# hel-1, RuvB-like helicase 1, Neurospora crassa

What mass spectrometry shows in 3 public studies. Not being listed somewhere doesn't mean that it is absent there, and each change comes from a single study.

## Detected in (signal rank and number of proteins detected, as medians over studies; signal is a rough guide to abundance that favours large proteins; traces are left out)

- conidia [rank 520 of 3600 (1 study)]
- cultured cells [rank 700 of 3200 (2 studies, 670 to 740)]
- mycelium [rank 1100 of 3600 (1 study)]